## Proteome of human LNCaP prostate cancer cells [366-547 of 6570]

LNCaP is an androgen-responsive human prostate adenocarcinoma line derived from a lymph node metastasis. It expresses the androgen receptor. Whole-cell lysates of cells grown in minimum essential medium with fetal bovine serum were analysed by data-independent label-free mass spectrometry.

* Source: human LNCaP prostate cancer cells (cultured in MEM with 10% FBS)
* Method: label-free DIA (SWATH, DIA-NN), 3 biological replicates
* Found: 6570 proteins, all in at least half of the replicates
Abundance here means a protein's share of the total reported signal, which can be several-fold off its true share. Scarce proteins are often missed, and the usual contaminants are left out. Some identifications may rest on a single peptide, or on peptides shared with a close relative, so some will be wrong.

| rank | gene | description | abundance (ppm) |
| --- | --- | --- | --- |
| 366 | SSR1 | Translocon-associated protein subunit alpha | 530 |
| 367 | ELOB | Elongin-B | 530 |
| 368 | KPNB1 | Importin subunit beta-1 | 530 |
| 369 | PSMA6 | Proteasome subunit alpha type-6 | 520 |
| 370 | RAB1B | Ras-related protein Rab-1B | 520 |
| 371 | PTMS | Parathymosin | 520 |
| 372 | PNP | Purine nucleoside phosphorylase | 520 |
| 373 | GSS | Glutathione synthetase | 520 |
| 374 | PRDX4 | Peroxiredoxin-4 | 520 |
| 375 | SRSF1 | Serine/arginine-rich splicing factor 1 | 520 |
| 376 | ASNS | Asparagine synthetase [glutamine-hydrolyzing] | 520 |
| 377 | GRHPR | Glyoxylate reductase/hydroxypyruvate reductase | 520 |
| 378 | SERPINB6 | Serpin B6 | 510 |
| 379 | FKBP3 | Peptidyl-prolyl cis-trans isomerase FKBP3 | 510 |
| 380 | PDHA1 | Pyruvate dehydrogenase E1 component subunit alpha, somatic form, mitochondrial | 510 |
| 381 | OLA1 | Obg-like ATPase 1 | 510 |
| 382 | PDIA4 | Protein disulfide-isomerase A4 | 510 |
| 383 | RAP1A | Ras-related protein Rap-1A | 510 |
| 384 | CCT5 | T-complex protein 1 subunit epsilon | 510 |
| 385 | ADK | Adenosine kinase | 510 |
| 386 | WDR1 | WD repeat-containing protein 1 | 510 |
| 387 | RPS23 | Small ribosomal subunit protein uS12 | 510 |
| 388 | RANBP1 | Ran-specific GTPase-activating protein | 510 |
| 389 | LAP3 | Cytosol aminopeptidase | 510 |
| 390 | LYPLA1 | Acyl-protein thioesterase 1 | 500 |
| 391 | PSMA5 | Proteasome subunit alpha type-5 | 500 |
| 392 | H2AZ1/H2AZ2 | Histone H2A.Z | 500 |
| 393 | CCT6A | T-complex protein 1 subunit zeta | 500 |
| 394 | NARS1 | Asparagine--tRNA ligase, cytoplasmic | 500 |
| 395 | GRPEL1 | GrpE protein homolog 1, mitochondrial | 500 |
| 396 | ATP5MJ | ATP synthase F(0) complex subunit j, mitochondrial | 500 |
| 397 | CMPK1 | UMP-CMP kinase | 500 |
| 398 | HDGF | Hepatoma-derived growth factor | 500 |
| 399 | PSMB4 | Proteasome subunit beta type-4 | 500 |
| 400 | RAD23B | UV excision repair protein RAD23 homolog B | 500 |
| 401 | DDOST | Dolichyl-diphosphooligosaccharide--protein glycosyltransferase 48 kDa subunit | 500 |
| 402 | SYNGR2 | Synaptogyrin-2 | 490 |
| 403 | IARS1 | Isoleucine--tRNA ligase, cytoplasmic | 490 |
| 404 | ERP29 | Endoplasmic reticulum resident protein 29 | 490 |
| 405 | GART | Trifunctional purine biosynthetic protein adenosine-3 | 490 |
| 406 | UQCR10 | Cytochrome b-c1 complex subunit 9 | 490 |
| 407 | ESD | S-formylglutathione hydrolase | 490 |
| 408 | KLK3 | Prostate-specific antigen | 490 |
| 409 | NANS | N-acetylneuraminate-9-phosphate synthase | 490 |
| 410 | RPS21 | Small ribosomal subunit protein eS21 | 490 |
| 411 | ATP5PD | ATP synthase peripheral stalk subunit d, mitochondrial | 490 |
| 412 | VPS35 | Vacuolar protein sorting-associated protein 35 | 490 |
| 413 | ACADM | Medium-chain specific acyl-CoA dehydrogenase, mitochondrial | 480 |
| 414 | FKBP1A | Peptidyl-prolyl cis-trans isomerase FKBP1A | 480 |
| 415 | AK1 | Adenylate kinase isoenzyme 1 | 480 |
| 416 | HADHA | Trifunctional enzyme subunit alpha, mitochondrial | 480 |
| 417 | EPRS1 | Bifunctional glutamate/proline--tRNA ligase | 480 |
| 418 | SEC22B | Vesicle-trafficking protein SEC22b | 480 |
| 419 | FARSA | Phenylalanine--tRNA ligase alpha subunit | 480 |
| 420 | DDX3X | ATP-dependent RNA helicase DDX3X | 480 |
| 421 | U2AF2 | Splicing factor U2AF 65 kDa subunit | 480 |
| 422 | PRKCSH | Glucosidase 2 subunit beta | 470 |
| 423 | TCP1 | T-complex protein 1 subunit alpha | 470 |
| 424 | PSMB1 | Proteasome subunit beta type-1 | 470 |
| 425 | RCN1 | Reticulocalbin-1 | 470 |
| 426 | SSBP1 | Single-stranded DNA-binding protein, mitochondrial | 470 |
| 427 | GATD3 | Glutamine amidotransferase-like class 1 domain-containing protein 3, mitochondrial | 470 |
| 428 | PAFAH1B2 | Platelet-activating factor acetylhydrolase IB subunit alpha2 | 470 |
| 429 | SURF4 | Surfeit locus protein 4 | 470 |
| 430 | MYL6 | Myosin light polypeptide 6 | 470 |
| 431 | TXNL1 | Thioredoxin-like protein 1 | 460 |
| 432 | KARS1 | Lysine--tRNA ligase | 460 |
| 433 | GARS1 | Glycine--tRNA ligase | 460 |
| 434 | SNRPD2 | Small nuclear ribonucleoprotein Sm D2 | 460 |
| 435 | RPS27 | Small ribosomal subunit protein eS27 | 460 |
| 436 | APEX1 | DNA repair nuclease/redox regulator APEX1 | 460 |
| 437 | GOLPH3 | Golgi phosphoprotein 3 | 460 |
| 438 | GNAS | Guanine nucleotide-binding protein G(s) subunit alpha isoforms XLas | 460 |
| 439 | SUCLG1 | Succinate--CoA ligase [ADP/GDP-forming] subunit alpha, mitochondrial | 460 |
| 440 | PAFAH1B3 | Platelet-activating factor acetylhydrolase IB subunit alpha1 | 460 |
| 441 | SFXN1 | Sideroflexin-1 | 460 |
| 442 | RPL32 | Large ribosomal subunit protein eL32 | 460 |
| 443 | ALDH18A1 | Delta-1-pyrroline-5-carboxylate synthase | 450 |
| 444 | DARS1 | Aspartate--tRNA ligase, cytoplasmic | 450 |
| 445 | EIF2S1 | Eukaryotic translation initiation factor 2 subunit 1 | 450 |
| 446 | AKR1A1 | Aldo-keto reductase family 1 member A1 | 450 |
| 447 | SEPTIN11 | Septin-11 | 450 |
| 448 | G3BP1 | Ras GTPase-activating protein-binding protein 1 | 450 |
| 449 | POLD1 | DNA polymerase delta catalytic subunit | 450 |
| 450 | TFAM | Transcription factor A, mitochondrial | 450 |
| 451 | XPO1 | Exportin-1 | 450 |
| 452 | ATP1B3 | Sodium/potassium-transporting ATPase subunit beta-3 | 450 |
| 453 | SARS1 | Serine--tRNA ligase, cytoplasmic | 450 |
| 454 | CAT | Catalase | 450 |
| 455 | PPP2R1A | Serine/threonine-protein phosphatase 2A 65 kDa regulatory subunit A alpha isoform | 450 |
| 456 | PSMB6 | Proteasome subunit beta type-6 | 440 |
| 457 | RUVBL1 | RuvB-like 1 | 440 |
| 458 | ASAH1 | Acid ceramidase | 440 |
| 459 | PSMD14 | 26S proteasome non-ATPase regulatory subunit 14 | 440 |
| 460 | TMEM109 | Voltage-gated monoatomic cation channel TMEM109 | 440 |
| 461 | EPHX1 | Epoxide hydrolase 1 | 440 |
| 462 | NUDT21 | Cleavage and polyadenylation specificity factor subunit 5 | 440 |
| 463 | NAMPT | Nicotinamide phosphoribosyltransferase | 440 |
| 464 | HEXB | Beta-hexosaminidase subunit beta | 430 |
| 465 | NIPSNAP1 | Protein NipSnap homolog 1 | 430 |
| 466 | ATP5MF | ATP synthase F(0) complex subunit f, mitochondrial | 430 |
| 467 | CAND1 | Cullin-associated NEDD8-dissociated protein 1 | 430 |
| 468 | CAPZA1 | F-actin-capping protein subunit alpha-1 | 430 |
| 469 | RTCB | RNA-splicing ligase RtcB homolog | 430 |
| 470 | PRPS2 | Ribose-phosphate pyrophosphokinase 2 | 430 |
| 471 | RECQL | ATP-dependent DNA helicase Q1 | 430 |
| 472 | ATP5ME | ATP synthase F(0) complex subunit e, mitochondrial | 430 |
| 473 | MATR3 | Matrin-3 | 430 |
| 474 | RPL30 | Large ribosomal subunit protein eL30 | 420 |
| 475 | FECH | Ferrochelatase, mitochondrial | 420 |
| 476 | BCAP31 | B-cell receptor-associated protein 31 | 420 |
| 477 | CISD1 | CDGSH iron-sulfur domain-containing protein 1 | 420 |
| 478 | EBP | 3-beta-hydroxysteroid-Delta(8),Delta(7)-isomerase | 420 |
| 479 | MYL9 | Myosin regulatory light polypeptide 9 | 420 |
| 480 | BSG | Basigin | 420 |
| 481 | SDHB | Succinate dehydrogenase [ubiquinone] iron-sulfur subunit, mitochondrial | 420 |
| 482 | CALU | Calumenin | 420 |
| 483 | TMEM33 | Transmembrane protein 33 | 410 |
| 484 | PSMA2 | Proteasome subunit alpha type-2 | 410 |
| 485 | COPA | Coatomer subunit alpha | 410 |
| 486 | RPL36 | Large ribosomal subunit protein eL36 | 410 |
| 487 | SF3B2 | Splicing factor 3B subunit 2 | 410 |
| 488 | PSMC1 | 26S proteasome regulatory subunit 4 | 410 |
| 489 | TPM4 | Tropomyosin alpha-4 chain | 410 |
| 490 | GSTO1 | Glutathione S-transferase omega-1 | 400 |
| 491 | DSTN | Destrin | 400 |
| 492 | PSMD8 | 26S proteasome non-ATPase regulatory subunit 8 | 400 |
| 493 | PACS1 | Phosphofurin acidic cluster sorting protein 1 | 400 |
| 494 | SNRPB2 | U2 small nuclear ribonucleoprotein B'' | 400 |
| 495 | OTUB1 | Ubiquitin thioesterase OTUB1 | 400 |
| 496 | DHX9 | ATP-dependent RNA helicase A | 400 |
| 497 | UBE2E2 | Ubiquitin-conjugating enzyme E2 E2 | 400 |
| 498 | UQCRC1 | Cytochrome b-c1 complex subunit 1, mitochondrial | 400 |
| 499 | MYO6 | Unconventional myosin-VI | 400 |
| 500 | DYNLL2 | Dynein light chain 2, cytoplasmic | 400 |
| 501 | COPB1 | Coatomer subunit beta | 400 |
| 502 | MYDGF | Myeloid-derived growth factor | 400 |
| 503 | PSMC5 | 26S proteasome regulatory subunit 8 | 390 |
| 504 | PPP2CB | Serine/threonine-protein phosphatase 2A catalytic subunit beta isoform | 390 |
| 505 | TPP1 | Tripeptidyl-peptidase 1 | 390 |
| 506 | HYOU1 | Hypoxia up-regulated protein 1 | 390 |
| 507 | CALM1/CALM2/CALM3 | Calmodulin-1 | 390 |
| 508 | NIPSNAP2 | Protein NipSnap homolog 2 | 390 |
| 509 | VPS29 | Vacuolar protein sorting-associated protein 29 | 390 |
| 510 | MGST2 | Microsomal glutathione S-transferase 2 | 390 |
| 511 | DHX15 | ATP-dependent RNA helicase DHX15 | 390 |
| 512 | GHITM | Growth hormone-inducible transmembrane protein | 390 |
| 513 | RPS5 | Small ribosomal subunit protein uS7 | 380 |
| 514 | ARPC4 | Actin-related protein 2/3 complex subunit 4 | 380 |
| 515 | GNS | N-acetylglucosamine-6-sulfatase | 380 |
| 516 | AK3 | GTP:AMP phosphotransferase AK3, mitochondrial | 380 |
| 517 | CKAP4 | Cytoskeleton-associated protein 4 | 380 |
| 518 | SLIRP | SRA stem-loop-interacting RNA-binding protein, mitochondrial | 380 |
| 519 | AIFM1 | Apoptosis-inducing factor 1, mitochondrial | 380 |
| 520 | S100A11 | Protein S100-A11 | 380 |
| 521 | CKM | Creatine kinase M-type | 380 |
| 522 | PSPH | Phosphoserine phosphatase | 380 |
| 523 | ATP6V1A | V-type proton ATPase catalytic subunit A | 380 |
| 524 | GCAT | 2-amino-3-ketobutyrate coenzyme A ligase, mitochondrial | 380 |
| 525 | APEH | Acylamino-acid-releasing enzyme | 370 |
| 526 | SDHA | Succinate dehydrogenase [ubiquinone] flavoprotein subunit, mitochondrial | 370 |
| 527 | NACA | Nascent polypeptide-associated complex subunit alpha, muscle-specific form | 370 |
| 528 | H2BC26 | Histone H2B type 3-B | 370 |
| 529 | UBE2M | NEDD8-conjugating enzyme Ubc12 | 370 |
| 530 | RAB6A | Ras-related protein Rab-6A | 370 |
| 531 | NPEPPS | Puromycin-sensitive aminopeptidase | 370 |
| 532 | ALYREF | THO complex subunit 4 | 370 |
| 533 | FUBP1 | Far upstream element-binding protein 1 | 370 |
| 534 | NIBAN2 | Protein Niban 2 | 370 |
| 535 | CIRBP | Cold-inducible RNA-binding protein | 370 |
| 536 | EIF3G | Eukaryotic translation initiation factor 3 subunit G | 370 |
| 537 | RANBP17 | Ran-binding protein 17 | 370 |
| 538 | COX5A | Cytochrome c oxidase subunit 5A, mitochondrial | 370 |
| 539 | YARS1 | Tyrosine--tRNA ligase, cytoplasmic | 370 |
| 540 | PFKM | ATP-dependent 6-phosphofructokinase, muscle type | 360 |
| 541 | FAHD1 | Oxaloacetate tautomerase FAHD1, mitochondrial | 360 |
| 542 | UQCRQ | Cytochrome b-c1 complex subunit 8 | 360 |
| 543 | DPP7 | Dipeptidyl peptidase 2 | 360 |
| 544 | GLOD4 | Glyoxalase domain-containing protein 4 | 360 |
| 545 | ETF1 | Eukaryotic peptide chain release factor subunit 1 | 360 |
| 546 | ATAD3A | ATPase family AAA domain-containing protein 3A | 360 |
| 547 | ACSL1 | Long-chain-fatty-acid--CoA ligase 1 | 360 |